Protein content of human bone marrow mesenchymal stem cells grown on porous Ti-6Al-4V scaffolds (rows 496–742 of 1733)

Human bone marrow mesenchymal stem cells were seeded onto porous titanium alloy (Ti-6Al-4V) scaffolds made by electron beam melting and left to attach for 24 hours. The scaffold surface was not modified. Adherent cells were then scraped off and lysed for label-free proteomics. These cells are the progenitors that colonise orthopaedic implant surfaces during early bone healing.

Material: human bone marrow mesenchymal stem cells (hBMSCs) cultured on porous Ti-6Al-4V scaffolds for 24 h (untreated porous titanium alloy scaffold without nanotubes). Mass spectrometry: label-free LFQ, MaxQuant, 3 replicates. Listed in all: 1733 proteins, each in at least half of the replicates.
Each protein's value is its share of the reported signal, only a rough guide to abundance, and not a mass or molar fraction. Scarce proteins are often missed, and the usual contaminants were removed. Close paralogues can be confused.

Filamin-B (FLNB): 0.033%; Platelet-activating factor acetylhydrolase IB subunit alpha1 (PAFAH1B3): 0.033%; Elongin-C (ELOC): 0.033%; ATP synthase peripheral stalk subunit d, mitochondrial (ATP5PD): 0.033%; Poly(rC)-binding protein 2 (PCBP2): 0.033%; Ras-related protein Rab-6A (RAB6A/RAB6B): 0.033%; Septin-7 (SEPTIN7): 0.032%; RNA-binding motif protein, X chromosome (RBMX/RBMXL1): 0.032%; Glyoxylate reductase/hydroxypyruvate reductase (GRHPR): 0.032%; 5'-3' exonuclease PLD3 (PLD3): 0.032%; Dihydropteridine reductase (QDPR): 0.032%; ATP-citrate synthase (ACLY): 0.032%; Sterol carrier protein 2 (SCP2): 0.032%; Cytosolic non-specific dipeptidase (CNDP2): 0.032%; NADH-cytochrome b5 reductase 1 (CYB5R1): 0.032%; ADP-ribosylation factor-like protein 8B (ARL8B): 0.032%; Inorganic pyrophosphatase (PPA1): 0.032%; Calumenin (CALU): 0.031%.
Sideroflexin-1 (SFXN1): 0.031%; Adenine phosphoribosyltransferase (APRT): 0.031%; Y-box-binding protein 1 (YBX1): 0.031%; Serpin B6 (SERPINB6): 0.031%; Proteasome subunit beta type-6 (PSMB6): 0.031%; Heterogeneous nuclear ribonucleoprotein Q (SYNCRIP): 0.031%; Phosphoglucomutase-1 (PGM1): 0.031%; Vesicle-associated membrane protein-associated protein A (VAPA): 0.031%; Sepiapterin reductase (SPR): 0.031%; Ras-related protein Rab-5B (RAB5B): 0.031%; Cytosol aminopeptidase (LAP3): 0.031%; U1 small nuclear ribonucleoprotein A (SNRPA): 0.031%; 26S proteasome non-ATPase regulatory subunit 8 (PSMD8): 0.03%; Small nuclear ribonucleoprotein Sm D1 (SNRPD1): 0.03%; Plectin (PLEC): 0.03%; Ras-related protein Rab-5A (RAB5A): 0.03%; Coatomer subunit delta (ARCN1): 0.03%; 1,4-alpha-glucan-branching enzyme (GBE1): 0.03%.
Probable ATP-dependent RNA helicase DDX5 (DDX5): 0.03%; Myoferlin (MYOF): 0.03%; Serine hydroxymethyltransferase, mitochondrial (SHMT2): 0.03%; Cytochrome b-c1 complex subunit 1, mitochondrial (UQCRC1): 0.03%; Septin-11 (SEPTIN11): 0.03%; Heat shock protein beta-6 (HSPB6): 0.03%; Programmed cell death protein 6 (PDCD6): 0.03%; Osteoclast-stimulating factor 1 (OSTF1): 0.03%; Cytochrome b-c1 complex subunit 2, mitochondrial (UQCRC2): 0.03%; Heterogeneous nuclear ribonucleoproteins C1/C2 (HNRNPC): 0.029%; Cullin-2 (CUL2): 0.029%, found in 2 of 3; PDZ and LIM domain protein 7 (PDLIM7): 0.029%; Malectin (MLEC): 0.029%; Neutral alpha-glucosidase AB (GANAB): 0.029%; Serine/threonine-protein phosphatase 2A 65 kDa regulatory subunit A alpha isoform (PPP2R1A): 0.029%; Bifunctional 3'-phosphoadenosine 5'-phosphosulfate synthase 2 (PAPSS2): 0.029%; Importin subunit beta-1 (KPNB1): 0.029%; Enoyl-CoA delta isomerase 1, mitochondrial (ECI1): 0.029%.
UMP-CMP kinase (CMPK1): 0.029%; Nuclear transport factor 2 (NUTF2): 0.029%; Mitochondrial fission 1 protein (FIS1): 0.028%; Calcium load-activated calcium channel (TMCO1): 0.028%; Mitochondrial carrier homolog 2 (MTCH2): 0.028%; Nucleosome assembly protein 1-like 1 (NAP1L1): 0.028%; Endothelial differentiation-related factor 1 (EDF1): 0.028%; Transmembrane protein 43 (TMEM43): 0.028%; Ubiquitin carboxyl-terminal hydrolase isozyme L3 (UCHL3): 0.028%; Integrin alpha-V (ITGAV): 0.028%; ADP-ribosylation factor-like protein 1 (ARL1): 0.028%; RNA-splicing ligase RtcB homolog (RTCB): 0.028%; 26S proteasome non-ATPase regulatory subunit 11 (PSMD11): 0.028%; Secretory carrier-associated membrane protein 1 (SCAMP1): 0.028%; Single-stranded DNA-binding protein, mitochondrial (SSBP1): 0.028%; Ras GTPase-activating-like protein IQGAP1 (IQGAP1): 0.028%; Secernin-1 (SCRN1): 0.027%; Acetyl-CoA acetyltransferase, cytosolic (ACAT2): 0.027%.
26S proteasome non-ATPase regulatory subunit 13 (PSMD13): 0.027%; Cytochrome c1, heme protein, mitochondrial (CYC1): 0.027%; Ras-related protein Ral-A (RALA): 0.027%; Ras-related protein Rab-13 (RAB13): 0.027%; Ubiquitin-like protein ISG15 (ISG15): 0.027%; Fumarylacetoacetase (FAH): 0.027%; Succinate--CoA ligase [ADP/GDP-forming] subunit alpha, mitochondrial (SUCLG1): 0.027%; Small ribosomal subunit protein eS28 (RPS28): 0.027%; Serine/arginine-rich splicing factor 7 (SRSF7): 0.027%; Low molecular weight phosphotyrosine protein phosphatase (ACP1): 0.027%; Nucleobindin-1 (NUCB1): 0.027%; Inosine triphosphate pyrophosphatase (ITPA): 0.026%, found in 2 of 3; Prefoldin subunit 2 (PFDN2): 0.026%; NADH dehydrogenase [ubiquinone] 1 alpha subcomplex subunit 7 (NDUFA7): 0.026%; 14 kDa phosphohistidine phosphatase (PHPT1): 0.026%; Actin-related protein 3 (ACTR3): 0.026%; Adaptin ear-binding coat-associated protein 2 (NECAP2): 0.026%; 26S proteasome non-ATPase regulatory subunit 14 (PSMD14): 0.026%.
Non-selective voltage-gated ion channel VDAC3 (VDAC3): 0.026%; F-actin-capping protein subunit alpha-2 (CAPZA2): 0.026%; Cartilage-associated protein (CRTAP): 0.026%; SRA stem-loop-interacting RNA-binding protein, mitochondrial (SLIRP): 0.026%; Clathrin heavy chain 1 (CLTC): 0.025%; CD63 antigen (CD63): 0.025%; Proteasome subunit beta type-7 (PSMB7): 0.025%; NADH dehydrogenase [ubiquinone] 1 alpha subcomplex subunit 13 (NDUFA13): 0.025%; Latexin (LXN): 0.025%; Delta(3,5)-Delta(2,4)-dienoyl-CoA isomerase, mitochondrial (ECH1): 0.025%; Protein CDV3 homolog (CDV3): 0.025%; Tubulin alpha-1A chain (TUBA1A/TUBA3D/TUBA3C): 0.025%; 5'-nucleotidase (NT5E): 0.025%; RNA-binding protein 7 (RBM7): 0.025%; Small ribosomal subunit protein eS21 (RPS21): 0.025%; Bifunctional purine biosynthesis protein ATIC (ATIC): 0.025%; EF-hand domain-containing protein D2 (EFHD2): 0.025%; Ras GTPase-activating protein-binding protein 1 (G3BP1): 0.025%.
Aldo-keto reductase family 1 member A1 (AKR1A1): 0.025%; Protein phosphatase methylesterase 1 (PPME1): 0.025%; Heterogeneous nuclear ribonucleoproteins A2/B1 (HNRNPA2B1): 0.025%; Trifunctional enzyme subunit beta, mitochondrial (HADHB): 0.025%; Membrane-associated progesterone receptor component 1 (PGRMC1): 0.024%; Poly [ADP-ribose] polymerase 1 (PARP1): 0.024%; Probable ATP-dependent RNA helicase DDX6 (DDX6): 0.024%; Translin-associated protein X (TSNAX): 0.024%; Vesicle-associated membrane protein-associated protein B/C (VAPB): 0.024%; Glyoxalase domain-containing protein 4 (GLOD4): 0.024%; Cation-dependent mannose-6-phosphate receptor (M6PR): 0.024%; Spectrin beta chain, non-erythrocytic 1 (SPTBN1): 0.024%; Serine-threonine kinase receptor-associated protein (STRAP): 0.024%; Guanine nucleotide-binding protein G(I)/G(S)/G(T) subunit beta-1 (GNB1/GNB2): 0.024%; AP-3 complex subunit beta-1 (AP3B1): 0.024%; Rab GDP dissociation inhibitor alpha (GDI1): 0.024%; Thioredoxin domain-containing protein 17 (TXNDC17): 0.023%, found in 2 of 3; Drebrin-like protein (DBNL): 0.023%.
Trifunctional enzyme subunit alpha, mitochondrial (HADHA): 0.023%; Large ribosomal subunit protein P2 (RPLP2): 0.023%; Cytochrome c oxidase subunit 5A, mitochondrial (COX5A): 0.023%; Small COPII coat GTPase SAR1A (SAR1A): 0.023%; Signal peptidase complex catalytic subunit SEC11A (SEC11A): 0.023%; Glucosidase 2 subunit beta (PRKCSH): 0.023%; Vacuolar protein sorting-associated protein 29 (VPS29): 0.023%; Peptidyl-prolyl cis-trans isomerase NIMA-interacting 1 (PIN1): 0.023%; Dihydrolipoyl dehydrogenase, mitochondrial (DLD): 0.023%; Protein phosphatase 1 regulatory subunit 14B (PPP1R14B): 0.023%, found in 2 of 3; Phosphatidylinositol-binding clathrin assembly protein (PICALM): 0.023%; Apolipoprotein L2 (APOL2): 0.023%, found in 2 of 3; Glutaredoxin-1 (GLRX): 0.023%; Sorting nexin-12 (SNX12): 0.022%; Non-POU domain-containing octamer-binding protein (NONO): 0.022%; Activator of 90 kDa heat shock protein ATPase homolog 1 (AHSA1): 0.022%; Hypoxanthine-guanine phosphoribosyltransferase (HPRT1): 0.022%; Twinfilin-2 (TWF2): 0.022%.
Sterol-4-alpha-carboxylate 3-dehydrogenase, decarboxylating (NSDHL): 0.022%; Eukaryotic translation initiation factor 3 subunit K (EIF3K): 0.022%; Elongator complex protein 5 (ELP5): 0.022%; T-complex protein 1 subunit epsilon (CCT5): 0.022%; PDZ and LIM domain protein 1 (PDLIM1): 0.022%; Signal peptidase complex subunit 2 (SPCS2): 0.022%; Diphosphomevalonate decarboxylase (MVD): 0.022%; Cytoplasmic dynein 1 heavy chain 1 (DYNC1H1): 0.022%; Procollagen-lysine,2-oxoglutarate 5-dioxygenase 1 (PLOD1): 0.022%; Glutaminase kidney isoform, mitochondrial (GLS): 0.022%; N-acetyl-D-glucosamine kinase (NAGK): 0.022%; Glutathione synthetase (GSS): 0.022%; RNA transcription, translation and transport factor protein (RTRAF): 0.022%; Cytosolic Fe-S cluster assembly factor NUBP2 (NUBP2): 0.022%; EH domain-containing protein 2 (EHD2): 0.022%; Calpain-2 catalytic subunit (CAPN2): 0.021%; Golgi-associated plant pathogenesis-related protein 1 (GLIPR2): 0.021%; Nascent polypeptide-associated complex subunit alpha, muscle-specific form (NACA): 0.021%.
Nucleosome assembly protein 1-like 4 (NAP1L4): 0.021%; Gremlin-1 (GREM1): 0.021%, found in 2 of 3; Clathrin light chain B (CLTB): 0.021%; Stomatin-like protein 2, mitochondrial (STOML2): 0.021%; Aspartate aminotransferase, cytoplasmic (GOT1): 0.021%; BH3-interacting domain death agonist (BID): 0.021%; Bifunctional phosphoribosylaminoimidazole carboxylase/phosphoribosylaminoimidazole succinocarboxamide synthetase (PAICS): 0.021%; Glutaredoxin-3 (GLRX3): 0.021%; Transforming growth factor-beta-induced protein ig-h3 (TGFBI): 0.021%; Transcriptional activator protein Pur-alpha (PURA): 0.021%; Coatomer subunit beta (COPB1): 0.021%; Actin-related protein 2/3 complex subunit 1B (ARPC1B): 0.021%; 26S proteasome non-ATPase regulatory subunit 3 (PSMD3): 0.021%; Serrate RNA effector molecule homolog (SRRT): 0.021%; Spliceosome RNA helicase DDX39B (DDX39B/DDX39A): 0.021%; NADH dehydrogenase [ubiquinone] 1 beta subcomplex subunit 4 (NDUFB4): 0.02%; Nuclear migration protein nudC (NUDC): 0.02%; Pyridoxal phosphate homeostasis protein (PLPBP): 0.02%.
Quinone oxidoreductase (CRYZ): 0.02%; Ubiquitin-conjugating enzyme E2 D3 (UBE2D3): 0.02%, found in 2 of 3; Glia maturation factor beta (GMFB): 0.02%; Ubiquitin-conjugating enzyme E2 K (UBE2K): 0.02%; Biliverdin reductase A (BLVRA): 0.02%; Endoplasmic reticulum-Golgi intermediate compartment protein 1 (ERGIC1): 0.02%; Small nuclear ribonucleoprotein Sm D2 (SNRPD2): 0.02%; Endophilin-B1 (SH3GLB1): 0.02%; Pyruvate dehydrogenase E1 component subunit alpha, somatic form, mitochondrial (PDHA1): 0.02%; Coatomer subunit gamma-1 (COPG1): 0.02%; Isocitrate dehydrogenase [NADP], mitochondrial (IDH2): 0.02%; Inhibitor of nuclear factor kappa-B kinase-interacting protein (IKBIP): 0.02%; THO complex subunit 4 (ALYREF): 0.019%; Endoplasmic reticulum resident protein 44 (ERP44): 0.019%; Purine nucleoside phosphorylase (PNP): 0.019%; Pyridoxine-5'-phosphate oxidase (PNPO): 0.019%; 26S proteasome regulatory subunit 6A (PSMC3): 0.019%; Aminoacyl tRNA synthase complex-interacting multifunctional protein 1 (AIMP1): 0.019%.
Putative protein-lysine deacylase ABHD14B (ABHD14B): 0.019%; Heterogeneous nuclear ribonucleoprotein M (HNRNPM): 0.019%; Protein S100-A13 (S100A13): 0.019%; Serine/threonine-protein phosphatase CPPED1 (CPPED1): 0.019%; ATP synthase F(0) complex subunit g, mitochondrial (ATP5MG): 0.019%; DnaJ homolog subfamily A member 1 (DNAJA1): 0.019%; AP-2 complex subunit sigma (AP2S1): 0.019%; Mitochondrial-processing peptidase subunit alpha (PMPCA): 0.019%; Stress-induced-phosphoprotein 1 (STIP1): 0.019%; Peptidyl-prolyl cis-trans isomerase FKBP7 (FKBP7): 0.019%; Testin (TES): 0.019%; D-dopachrome decarboxylase (DDT): 0.019%; Protein transport protein Sec23A (SEC23A): 0.019%; Dual specificity protein phosphatase 3 (DUSP3): 0.018%; eIF5-mimic protein 2 (BZW1): 0.018%; Proteasome subunit beta type-2 (PSMB2): 0.018%; Lupus La protein (SSB): 0.018%; Tyrosine--tRNA ligase, cytoplasmic (YARS1): 0.018%.
ELAV-like protein 1 (ELAVL1): 0.018%; Fructose-2,6-bisphosphatase TIGAR (TIGAR): 0.018%; Aldehyde dehydrogenase 1A1 (ALDH1A1): 0.018%; Glutamine amidotransferase-like class 1 domain-containing protein 3, mitochondrial (GATD3): 0.018%, found in 2 of 3; Eukaryotic translation initiation factor 1A, X-chromosomal (EIF1AX/EIF1AY): 0.018%; MICOS complex subunit MIC19 (CHCHD3): 0.018%; Acyl-coenzyme A thioesterase 9, mitochondrial (ACOT9): 0.018%; Guanine nucleotide-binding protein G(q) subunit alpha (GNAQ): 0.018%; Copine-1 (CPNE1): 0.017%; Succinate--CoA ligase [GDP-forming] subunit beta, mitochondrial (SUCLG2): 0.017%; Gamma-aminobutyric acid receptor-associated protein (GABARAP/GABARAPL1): 0.017%; EH domain-containing protein 4 (EHD4): 0.017%; NADH dehydrogenase [ubiquinone] flavoprotein 2, mitochondrial (NDUFV2): 0.017%; Myosin-10 (MYH10): 0.017%; Serine/arginine-rich splicing factor 5 (SRSF5): 0.017%; Prostaglandin E synthase 2 (PTGES2): 0.017%; 26S proteasome non-ATPase regulatory subunit 2 (PSMD2): 0.017%; DNA repair nuclease/redox regulator APEX1 (APEX1): 0.017%.
Ribosome maturation protein SBDS (SBDS): 0.017%, found in 2 of 3; ATP synthase F(0) complex subunit f, mitochondrial (ATP5MF): 0.017%; Eukaryotic translation initiation factor 3 subunit H (EIF3H): 0.017%; Nucleolin (NCL): 0.017%; NADH dehydrogenase [ubiquinone] 1 beta subcomplex subunit 10 (NDUFB10): 0.017%; Alpha-2-macroglobulin receptor-associated protein (LRPAP1): 0.017%; Putative heat shock protein HSP 90-beta 2 (HSP90AB2P): 0.017%, found in 2 of 3; Serine--tRNA ligase, cytoplasmic (SARS1): 0.017%; RuvB-like 1 (RUVBL1): 0.017%; Inosine-5'-monophosphate dehydrogenase 2 (IMPDH2): 0.017%; Hydroxyacyl-coenzyme A dehydrogenase, mitochondrial (HADH): 0.017%; Scaffold protein ILK (ILK): 0.017%; Peptidyl-prolyl cis-trans isomerase FKBP4 (FKBP4): 0.017%.